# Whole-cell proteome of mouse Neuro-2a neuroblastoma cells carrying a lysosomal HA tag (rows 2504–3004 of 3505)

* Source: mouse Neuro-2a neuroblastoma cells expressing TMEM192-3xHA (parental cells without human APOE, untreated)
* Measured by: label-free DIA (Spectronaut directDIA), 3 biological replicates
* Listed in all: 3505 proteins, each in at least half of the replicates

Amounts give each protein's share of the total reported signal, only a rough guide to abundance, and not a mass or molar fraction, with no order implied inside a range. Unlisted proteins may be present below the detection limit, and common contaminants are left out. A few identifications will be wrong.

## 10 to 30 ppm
gene name	protein name
Aacs	Acetoacetyl-CoA synthetase
Ablim1	Actin-binding LIM protein 1
Alg1	Chitobiosyldiphosphodolichol beta-mannosyltransferase
Arfgap2	ADP-ribosylation factor GTPase-activating protein 2
Blvra	Biliverdin reductase A
Brd7	Bromodomain-containing protein 7
Brox	BRO1 domain-containing protein BROX
Cd2ap	CD2-associated protein
Cdc40	Pre-mRNA-processing factor 17
Cdk2	Cyclin-dependent kinase 2
Cenpe	Centromere-associated protein E
Cmc2	COX assembly mitochondrial protein 2 homolog
Cpeb4	Cytoplasmic polyadenylation element-binding protein 4
Cplx1	Complexin-1
Crkl	Crk-like protein
Degs1	Sphingolipid delta(4)-desaturase DES1
Diablo	Diablo IAP-binding mitochondrial protein
Dnajc1	DnaJ homolog subfamily C member 1
Dnm2	Dynamin-2
Drap1	Dr1-associated corepressor
Dynlt1	Dynein light chain Tctex-type 1
Eml4	Echinoderm microtubule-associated protein-like 4
Enoph1	Enolase-phosphatase E1
Erc1	ELKS/Rab6-interacting/CAST family member 1
Fam20b	Glycosaminoglycan xylosylkinase
Folr1	Folate receptor alpha
Get4	Golgi to ER traffic protein 4 homolog
Gnaq	Guanine nucleotide-binding protein G(q) subunit alpha
Gtf3c1	General transcription factor 3C polypeptide 1
Hibch	3-hydroxyisobutyryl-CoA hydrolase, mitochondrial
Hmgn5	High mobility group nucleosome-binding domain-containing protein 5
Hsbp1	Heat shock factor-binding protein 1
Ints1	Integrator complex subunit 1
Kif22	Kinesin-like protein KIF22
Kpna6	Importin subunit alpha-7
Macf1	Microtubule-actin cross-linking factor 1, isoforms 1/2/3/4
Maco1	Macoilin
Mark2	Serine/threonine-protein kinase MARK2
Morc3	MORC family CW-type zinc finger protein 3
Mrpl34	Large ribosomal subunit protein bL34m
Mrpl48	Large ribosomal subunit protein mL48
Mrpl49	Large ribosomal subunit protein mL49
Mtpap	Poly(A) RNA polymerase, mitochondrial
Noc3l	Nucleolar complex protein 3 homolog
Nol8	Nucleolar protein 8
Nol9	Polynucleotide 5'-hydroxyl-kinase NOL9
Nup58	Nucleoporin p58/p45
Parl	Presenilin-associated rhomboid-like protein, mitochondrial
Pelo	Protein pelota homolog
Pin4	Peptidyl-prolyl cis-trans isomerase NIMA-interacting 4
Pold1	DNA polymerase delta catalytic subunit
Pole3	DNA polymerase epsilon subunit 3
Prrc2b	Protein PRRC2B
Ptprf	Receptor-type tyrosine-protein phosphatase F
Pygb	Glycogen phosphorylase, brain form
Rab35	Ras-related protein Rab-35
Retreg3	Reticulophagy regulator 3
Rhog	Rho-related GTP-binding protein RhoG
Riox1	Ribosomal oxygenase 1
Rnf213	E3 ubiquitin-protein ligase RNF213
Rock2	Rho-associated protein kinase 2
Scaf8	SR-related and CTD-associated factor 8
Sec11a	Signal peptidase complex catalytic subunit SEC11A
Sfswap	Splicing factor, suppressor of white-apricot homolog
Skic8	Superkiller complex protein 8
Slc12a9	Solute carrier family 12 member 9
Spag7	Sperm-associated antigen 7
Stam2	Signal transducing adapter molecule 2
Sumf1	Formylglycine-generating enzyme
Taf9	Transcription initiation factor TFIID subunit 9
Terf2ip	Telomeric repeat-binding factor 2-interacting protein 1
Thoc5	THO complex subunit 5 homolog
Thumpd3	tRNA (guanine(6)-N(2))-methyltransferase THUMP3
Timm17b	Mitochondrial import inner membrane translocase subunit Tim17-B
Timm23	Mitochondrial import inner membrane translocase subunit Tim23
Tmem87a	Transmembrane protein 87A
Trabd	TraB domain-containing protein
Trim33	E3 ubiquitin-protein ligase TRIM33
Ube2e3	Ubiquitin-conjugating enzyme E2 E3
Ublcp1	Ubiquitin-like domain-containing CTD phosphatase 1
Unc5b	Netrin receptor UNC5B
Utp25	U3 small nucleolar RNA-associated protein 25 homolog
Vps28	Vacuolar protein sorting-associated protein 28 homolog
Vps36	Vacuolar protein-sorting-associated protein 36
Wasf2	Actin-binding protein WASF2
Wtap	Pre-mRNA-splicing regulator WTAP
Zcchc8	Zinc finger CCHC domain-containing protein 8
Zmpste24	CAAX prenyl protease 1 homolog

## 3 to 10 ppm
gene name	protein name
Aaas	Aladin
Aak1	AP2-associated protein kinase 1
Abcb6	ATP-binding cassette sub-family B member 6
Abhd12	Lysophosphatidylserine lipase ABHD12
Abt1	Activator of basal transcription 1
Acad8	Isobutyryl-CoA dehydrogenase, mitochondrial
Acadsb	Short/branched chain specific acyl-CoA dehydrogenase, mitochondrial
Acbd5	Acyl-CoA-binding domain-containing protein 5
Aco1	Cytoplasmic aconitate hydratase
Acy1	Aminoacylase-1
Adar	Double-stranded RNA-specific adenosine deaminase
Add3	Gamma-adducin
Aff4	AF4/FMR2 family member 4
Ahcyl1	S-adenosylhomocysteine hydrolase-like protein 1
Aldh3b1	Aldehyde dehydrogenase family 3 member B1
Amdhd2	N-acetylglucosamine-6-phosphate deacetylase
Ankfy1	Rabankyrin-5
Ankle2	Ankyrin repeat and LEM domain-containing protein 2
Ap3b2	AP-3 complex subunit beta-2
Ap3m1	AP-3 complex subunit mu-1
Apip	Methylthioribulose-1-phosphate dehydratase
Aplp2	Amyloid beta precursor like protein 2
Apool	MICOS complex subunit Mic27
Arhgef7	Rho guanine nucleotide exchange factor 7
Arid2	AT-rich interactive domain-containing protein 2
Arl2	ADP-ribosylation factor-like protein 2
Arl6ip1	ADP-ribosylation factor-like protein 6-interacting protein 1
Arln	Sarcoplasmic/endoplasmic reticulum calcium ATPase regulator ARLN
Armc6	Armadillo repeat-containing protein 6
Arrb2	Beta-arrestin-2
Asap1	Arf-GAP with SH3 domain, ANK repeat and PH domain-containing protein 1
Ascc2	Activating signal cointegrator 1 complex subunit 2
Ate1	Arginyl-tRNA--protein transferase 1
Atp6v1h	V-type proton ATPase subunit H
Babam2	BRISC and BRCA1-A complex member 2
Baiap2l1	BAR/IMD domain-containing adapter protein 2-like 1
Baz2a	Bromodomain adjacent to zinc finger domain protein 2A
Bccip	BRCA2 and CDKN1A-interacting protein
Bckdhb	2-oxoisovalerate dehydrogenase subunit beta, mitochondrial
Bin1	Myc box-dependent-interacting protein 1
Bmi1	Polycomb complex protein BMI-1
Bod1l	Biorientation of chromosomes in cell division protein 1-like 1
Bola2	BolA-like protein 2
Brd8	Bromodomain-containing protein 8
Bst2	Bone marrow stromal antigen 2
Camk1d	Calcium/calmodulin-dependent protein kinase type 1D
Camk2g	Calcium/calmodulin-dependent protein kinase type II subunit gamma
Cand2	Cullin-associated NEDD8-dissociated protein 2
Capn6	Calpain-6
Carm1	Histone-arginine methyltransferase CARM1
Cast	Calpastatin
Cbll1	E3 ubiquitin-protein ligase Hakai
Cbx4	E3 SUMO-protein ligase CBX4
Ccdc134	Coiled-coil domain-containing protein 134
Ccdc51	Mitochondrial potassium channel
Cd2bp2	CD2 antigen cytoplasmic tail-binding protein 2
Cd9	CD9 antigen
Cdc34	Ubiquitin-conjugating enzyme E2 R1
Cdkn1b	Cyclin-dependent kinase inhibitor 1B
Cdkn2a	Tumor suppressor ARF
Cep131	Centrosomal protein of 131 kDa
Cep41	Centrosomal protein of 41 kDa
Cert1	Ceramide transfer protein
Cetn3	Centrin-3
Chaf1b	Chromatin assembly factor 1 subunit B
Ciao2b	Cytosolic iron-sulfur assembly component 2B
Cisd3	CDGSH iron-sulfur domain-containing protein 3, mitochondrial
Clvs1	Clavesin-1
Clybl	Citramalyl-CoA lyase, mitochondrial
Cnot11	CCR4-NOT transcription complex subunit 11
Cnot7	CCR4-NOT transcription complex subunit 7
Coasy	Bifunctional coenzyme A synthase
Commd2	COMM domain-containing protein 2
Coq3	Ubiquinone biosynthesis O-methyltransferase, mitochondrial
Cr1l	Complement component receptor 1-like protein
Crat	Carnitine O-acetyltransferase
Crk	Adapter molecule crk
Crnkl1	Crooked neck-like protein 1
Csnk1a1	Casein kinase I isoform alpha
Csrp2	Cysteine and glycine-rich protein 2
Ctbp2	C-terminal-binding protein 2
Cul2	Cullin-2
Custos	Protein CUSTOS
Cux1	Homeobox protein cut-like 1
Cwc27	Spliceosome-associated protein CWC27 homolog
Cybc1	Cytochrome b-245 chaperone 1
Dclk1	Serine/threonine-protein kinase DCLK1
Dctd	Deoxycytidylate deaminase
Dctn5	Dynactin subunit 5
Ddx41	Probable ATP-dependent RNA helicase DDX41
Dgkz	Diacylglycerol kinase zeta
Dhrs13	Dehydrogenase/reductase SDR family member 13
Dhx33	ATP-dependent RNA helicase DHX33
Dido1	Death-inducer obliterator 1
Dlg1	Disks large homolog 1
Dlgap4	Disks large-associated protein 4
Dusp3	Dual specificity protein phosphatase 3
Ears2	Nondiscriminating glutamyl-tRNA synthetase EARS2, mitochondrial
Eef1akmt1	EEF1A lysine methyltransferase 1
Ell	RNA polymerase II elongation factor ELL
Elp1	Elongator complex protein 1
Emc3	ER membrane protein complex subunit 3
Emg1	Ribosomal RNA small subunit methyltransferase NEP1
Enpp1	Ectonucleotide pyrophosphatase/phosphodiesterase family member 1
Entpd3	Ectonucleoside triphosphate diphosphohydrolase 3
Epb41	Protein 4.1
Epn2	Epsin-2
Esd	S-formylglutathione hydrolase
Etv6	Transcription factor ETV6
Exoc4	Exocyst complex component 4
Exosc2	Exosome complex component RRP4
Fam120c	Constitutive coactivator of PPAR-gamma-like protein 2
Fam98a	Protein FAM98A
Farp1	FERM, ARHGEF and pleckstrin domain-containing protein 1
Fcho2	F-BAR domain only protein 2
Flot1	Flotillin-1
Fn1	Fibronectin
Fnbp4	Formin-binding protein 4
Fsaf1	40S small subunit processome assembly factor 1
Fstl1	Follistatin-related protein 1
Fyttd1	UAP56-interacting factor
Gata4	Transcription factor GATA-4
Ghitm	Growth hormone-inducible transmembrane protein
Gipc1	PDZ domain-containing protein GIPC1
Git1	ARF GTPase-activating protein GIT1
Gmppb	Mannose-1-phosphate guanylyltransferase catalytic subunit beta
Gosr2	Golgi SNAP receptor complex member 2
Gpm6b	Neuronal membrane glycoprotein M6-b
Gpn1	GPN-loop GTPase 1
Grpel2	GrpE protein homolog 2, mitochondrial
Gstz1	Maleylacetoacetate isomerase
Gtf2b	Transcription initiation factor IIB
Hagh	Hydroxyacylglutathione hydrolase, mitochondrial
Hand2	Heart- and neural crest derivatives-expressed protein 2
Hap1	Huntingtin-associated protein 1
Hars2	Histidine--tRNA ligase, mitochondrial
Hbs1l	HBS1-like protein
Hddc2	5'-deoxynucleotidase HDDC2
Hdhd2	Haloacid dehalogenase-like hydrolase domain-containing protein 2
Hmox1	Heme oxygenase 1
Hpdl	4-hydroxyphenylpyruvate dioxygenase-like protein
Hs2st1	Heparan sulfate 2-O-sulfotransferase 1
Hscb	Iron-sulfur cluster co-chaperone protein HscB
Hspa12a	Heat shock 70 kDa protein 12A
Hspa13	Heat shock 70 kDa protein 13
Icam2	Intercellular adhesion molecule 2
Ifitm2	Interferon-induced transmembrane protein 2
Igsf8	Immunoglobulin superfamily member 8
Impa2	Inositol monophosphatase 2
IntS13	Integrator complex subunit 13
Ints3	Integrator complex subunit 3
Ipo11	Importin-11
Isoc1	Isochorismatase domain-containing protein 1
Isoc2a	Isochorismatase domain-containing protein 2A
Isy1	Pre-mRNA-splicing factor ISY1 homolog
Itgav	Integrin alpha-V
Itsn1	Intersectin-1
Kcmf1	E3 ubiquitin-protein ligase KCMF1
Kif18b	Kinesin-like protein KIF18B
Kif20a	Kinesin-like protein KIF20A
Kif23	Kinesin-like protein KIF23
Kif4	Chromosome-associated kinesin KIF4
Klhdc4	Kelch domain-containing protein 4
Lars2	Probable leucine--tRNA ligase, mitochondrial
Ldb1	LIM domain-binding protein 1
Leo1	RNA polymerase-associated protein LEO1
Limd2	LIM domain-containing protein 2
Lmf2	Lipase maturation factor 2
Lrrfip2	Leucine-rich repeat flightless-interacting protein 2
Lsm14b	Protein LSM14 homolog B
Ltv1	Protein LTV1 homolog
Macrod1	ADP-ribose glycohydrolase MACROD1
Man2a1	Alpha-mannosidase 2
Map7d1	MAP7 domain-containing protein 1
Mavs	Mitochondrial antiviral-signaling protein
Maz	Myc-associated zinc finger protein
Mcu	Calcium uniporter protein, mitochondrial
Mettl8	tRNA N(3)-cytidine methyltransferase METTL8, mitochondrial
Mff	Mitochondrial fission factor
Micu1	Calcium uptake protein 1, mitochondrial
Mien1	Migration and invasion enhancer 1
Morf4l1	Mortality factor 4-like protein 1
Mov10	Putative helicase MOV-10
Mpc2	Mitochondrial pyruvate carrier 2
Mrm3	rRNA methyltransferase 3, mitochondrial
Mrpl10	Large ribosomal subunit protein uL10m
Mrpl16	Large ribosomal subunit protein uL16m
Mrpl2	Large ribosomal subunit protein uL2m
Mrpl32	Large ribosomal subunit protein bL32m
Mrps11	Small ribosomal subunit protein uS11m
Mrps18c	Small ribosomal subunit protein bS18m
Mtcl3	Microtubule cross-linking factor 3
Mtor	Serine/threonine-protein kinase mTOR
Mvd	Diphosphomevalonate decarboxylase
Mycbp	c-Myc-binding protein
Naa30	N-alpha-acetyltransferase 30
Nabp2	SOSS complex subunit B1
Nae1	NEDD8-activating enzyme E1 regulatory subunit
Nbr1	Next to BRCA1 gene 1 protein
Ncaph	Condensin complex subunit 2
Ncbp3	Nuclear cap-binding protein subunit 3
Ndc1	Nucleoporin NDC1
Ndrg3	Protein NDRG3
Ndufs5	NADH dehydrogenase [ubiquinone] iron-sulfur protein 5
Nedd8	Ubiquitin-like protein NEDD8
Nelfb	Negative elongation factor B
Nelfe	Negative elongation factor E
Nemf	Ribosome quality control complex subunit NEMF
Nepro	Nucleolus and neural progenitor protein
Nfib	Nuclear factor 1 B-type
Nhlrc2	NHL repeat-containing protein 2
Nif3l1	NIF3-like protein 1
Nit1	Deaminated glutathione amidase
Nit2	Omega-amidase NIT2
Nkap	NF-kappa-B-activating protein
Nle1	Notchless protein homolog 1
Nol3	Nucleolar protein 3
Nol4l	Nucleolar protein 4-like
Nradd	Death domain-containing membrane protein NRADD
Nsrp1	Nuclear speckle splicing regulatory protein 1
Nsun5	28S rRNA (cytosine-C(5))-methyltransferase
Nt5c2	Cytosolic purine 5'-nucleotidase
Nt5dc3	5'-nucleotidase domain-containing protein 3
Nubp1	Cytosolic Fe-S cluster assembly factor NUBP1
Nucks1	Nuclear ubiquitous casein and cyclin-dependent kinase substrate 1
Nudt16l1	Tudor-interacting repair regulator protein
Nup160	Nuclear pore complex protein Nup160
Nxn	Nucleoredoxin
Pak1ip1	p21-activated protein kinase-interacting protein 1
Pard3	Partitioning defective 3 homolog
Pbdc1	Protein PBDC1
Pbx3	Pre-B-cell leukemia transcription factor 3
Pcnt	Pericentrin
Pdcl3	Phosducin-like protein 3
Pde5a	cGMP-specific 3',5'-cyclic phosphodiesterase
Pdpr	Pyruvate dehydrogenase phosphatase regulatory subunit, mitochondrial
Pea15	Astrocytic phosphoprotein PEA-15
Pex11b	Peroxisomal membrane protein 11B
Pex16	Peroxisomal membrane protein PEX16
Pex3	Peroxisomal biogenesis factor 3
Pgm2	Phosphopentomutase
Phc2	Polyhomeotic-like protein 2
Phf10	PHD finger protein 10
Phf14	PHD finger protein 14
Pick1	PRKCA-binding protein
Pigt	GPI-anchor transamidase component PIGT
Pip4k2c	Phosphatidylinositol 5-phosphate 4-kinase type-2 gamma
Pip4p1	Type 1 phosphatidylinositol 4,5-bisphosphate 4-phosphatase
Pkn2	Serine/threonine-protein kinase N2
Plcb3	1-phosphatidylinositol 4,5-bisphosphate phosphodiesterase beta-3
Plcd3	1-phosphatidylinositol 4,5-bisphosphate phosphodiesterase delta-3
Plin2	Perilipin-2
Pmvk	Phosphomevalonate kinase
Poglut1	Protein O-glucosyltransferase 1
Pold3	DNA polymerase delta subunit 3
Polr1b	DNA-directed RNA polymerase I subunit RPA2
Polr1f	DNA-directed RNA polymerase I subunit RPA43
Polr2d	DNA-directed RNA polymerase II subunit RPB4
Polr2g	DNA-directed RNA polymerase II subunit RPB7
Pphln1	Periphilin-1
Ppif	Peptidyl-prolyl cis-trans isomerase F, mitochondrial
Ppil4	Peptidyl-prolyl cis-trans isomerase-like 4
Ppp1r11	E3 ubiquitin-protein ligase PPP1R11
Ppp1r8	Nuclear inhibitor of protein phosphatase 1
Ppp4r3a	Serine/threonine-protein phosphatase 4 regulatory subunit 3A
Ppp6r1	Serine/threonine-protein phosphatase 6 regulatory subunit 1
Prkar2a	cAMP-dependent protein kinase type II-alpha regulatory subunit
Psme3ip1	PSME3-interacting protein
Psmg2	Proteasome assembly chaperone 2
Ptk2	Focal adhesion kinase 1
Qrsl1	Glutamyl-tRNA(Gln) amidotransferase subunit A, mitochondrial
Rab27a	Ras-related protein Rab-27A
Rab31	Ras-related protein Rab-31
Rab4a	Ras-related protein Rab-4A
Rabgap1	Rab GTPase-activating protein 1
Rabggta	Geranylgeranyl transferase type-2 subunit alpha
Rabggtb	Geranylgeranyl transferase type-2 subunit beta
Rad18	E3 ubiquitin-protein ligase RAD18
Rad50	DNA repair protein RAD50
Rai1	Retinoic acid-induced protein 1
Ranbp9	Ran-binding protein 9
Rbbp6	E3 ubiquitin-protein ligase RBBP6
Rbm12	RNA-binding protein 12
Rbm33	RNA-binding protein 33
Rbm7	RNA-binding protein 7
Rbpms	RNA-binding protein with multiple splicing
Rcor2	REST corepressor 2
Reep2	Receptor expression-enhancing protein 2
Reep6	Receptor expression-enhancing protein 6
Rnf40	E3 ubiquitin-protein ligase BRE1B
Rnf7	RING-box protein 2
Rpf1	Ribosome production factor 1
Rpp38	Ribonuclease P protein subunit p38
Rpp40	Ribonuclease P protein subunit p40
Rprd2	Regulation of nuclear pre-mRNA domain-containing protein 2
Rrp36	Ribosomal RNA processing protein 36 homolog
Rsl24d1	Probable ribosome biogenesis protein RLP24
RtcA	RNA 3'-terminal phosphate cyclase
S100a10	Protein S100-A10
Samhd1	Deoxynucleoside triphosphate triphosphohydrolase SAMHD1
Sarm1	NAD(+) hydrolase SARM1
Scd2/Scd1/Scd3	Stearoyl-CoA desaturase 2
Sdf4	45 kDa calcium-binding protein
Seh1l	Nucleoporin SEH1
Sel1l	Protein sel-1 homolog 1
Senp7	Sentrin-specific protease 7
Serinc1	Serine incorporator 1
Setd1a	Histone-lysine N-methyltransferase SETD1A
Setd3	Actin-histidine N-methyltransferase
Sh3glb1	Endophilin-B1
Sh3kbp1	SH3 domain-containing kinase-binding protein 1
Shtn1	Shootin-1
Sil1	Nucleotide exchange factor SIL1
Sipa1l2	Signal-induced proliferation-associated 1-like protein 2
Slc12a4	Solute carrier family 12 member 4
Slc25a10	Mitochondrial dicarboxylate carrier
Slc33a1	Acetyl-coenzyme A transporter 1
Slc38a1	Sodium-coupled neutral amino acid symporter 1
Slc39a10	Zinc transporter ZIP10
Slc39a6	Zinc transporter ZIP6
Slk	STE20-like serine/threonine-protein kinase
Smim1	Small integral membrane protein 1
Smpd3	Sphingomyelin phosphodiesterase 3
Smpd4	Sphingomyelin phosphodiesterase 4
Smpdl3b	Acid sphingomyelinase-like phosphodiesterase 3b
Snap23	Synaptosomal-associated protein 23
Snap91	Clathrin coat assembly protein AP180
Snapin	SNARE-associated protein Snapin
Sncb	Beta-synuclein
Snx18	Sorting nexin-18
Snx9	Sorting nexin-9
Sp1	Transcription factor Sp1
Spc24	Kinetochore protein Spc24
Spcs3	Signal peptidase complex subunit 3
Spryd4	SPRY domain-containing protein 4
Sra1	Steroid receptor RNA activator 1
Srek1	Splicing regulatory glutamine/lysine-rich protein 1
Srpk2	SRSF protein kinase 2
Ssbp3	Single-stranded DNA-binding protein 3
Stat3	Signal transducer and activator of transcription 3
Stk24	Serine/threonine-protein kinase 24
Stk3	Serine/threonine-protein kinase 3
Stk39	STE20/SPS1-related proline-alanine-rich protein kinase
Strip1	Striatin-interacting protein 1
Strn4	Striatin-4
Stx1b	Syntaxin-1B
Stx6	Syntaxin-6
Sugp1	SURP and G-patch domain-containing protein 1
Syap1	Synapse-associated protein 1
Syngr1	Synaptogyrin-1
Synj1	Synaptojanin-1
Synj2bp	Synaptojanin-2-binding protein
Syt11	Synaptotagmin-11
Syt6	Synaptotagmin-6
Taf12	Transcription initiation factor TFIID subunit 12
Taok1	Serine/threonine-protein kinase TAO1
Tax1bp3	Tax1-binding protein 3
Tbcc	Tubulin-specific chaperone C
Tex264	Testis-expressed protein 264 homolog
Tgoln1/Tgoln2	Trans-Golgi network integral membrane protein 1
Thoc2	THO complex subunit 2
Timm10b	Mitochondrial import inner membrane translocase subunit Tim10 B
Timmdc1	Complex I assembly factor TIMMDC1, mitochondrial
Tmem9	Proton-transporting V-type ATPase complex assembly regulator TMEM9
Tnpo2	Transportin-2
Tnpo3	Transportin-3
Tp53	Cellular tumor antigen p53
Tprg1l	Tumor protein p63-regulated gene 1-like protein
Triap1	TP53-regulated inhibitor of apoptosis 1
Trim32	E3 ubiquitin-protein ligase TRIM32
Trmt1	tRNA (guanine(26)-N(2))-dimethyltransferase
Trmt2a	tRNA (uracil-5-)-methyltransferase homolog A
Trmt6	tRNA (adenine(58)-N(1))-methyltransferase non-catalytic subunit TRM6
Trpv2	Transient receptor potential cation channel subfamily V member 2
Tsc22d1	TSC22 domain family protein 1
Tsnax	Translin-associated protein X
Tssc4	U5 small nuclear ribonucleoprotein TSSC4
Twsg1	Twisted gastrulation protein homolog 1
Ubfd1	Ubiquitin domain-containing protein UBFD1
Ufc1	Ubiquitin-fold modifier-conjugating enzyme 1
Ufsp2	Ufm1-specific protease 2
Unc119	Protein unc-119 homolog A
Unc5c	Netrin receptor UNC5C
Urb1	Nucleolar pre-ribosomal-associated protein 1
Usf1	Upstream stimulatory factor 1
Usp19	Ubiquitin carboxyl-terminal hydrolase 19
Usp8	Ubiquitin carboxyl-terminal hydrolase 8
Utp23	rRNA-processing protein UTP23 homolog
Vamp4	Vesicle-associated membrane protein 4
Vma22	Vacuolar ATPase assembly protein VMA22
Vps26b	Vacuolar protein sorting-associated protein 26B
Vps53	Vacuolar protein sorting-associated protein 53 homolog
Wdfy1	WD repeat and FYVE domain-containing protein 1
Wdr26	WD repeat-containing protein 26
Wdr75	WD repeat-containing protein 75
Wdr82	WD repeat-containing protein 82
Wipf3	WAS/WASL-interacting protein family member 3
Xpnpep3	Xaa-Pro aminopeptidase 3
Yif1b	Protein YIF1B
Yipf4	Protein YIPF4
Ythdc1	YTH domain-containing protein 1
Zc3h8	Zinc finger CCCH domain-containing protein 8
Zcchc9	Zinc finger CCHC domain-containing protein 9
Zdhhc17	Palmitoyltransferase ZDHHC17
Zmym2	Zinc finger MYM-type protein 2
Znf219	Zinc finger protein 219
Znf22	Zinc finger protein 22
Znf280c	Zinc finger protein 280C
Znf330	Zinc finger protein 330
Znf428	Zinc finger protein 428
Znf598	E3 ubiquitin-protein ligase ZNF598
Znrd2	Protein ZNRD2
Zw10	Centromere/kinetochore protein zw10 homolog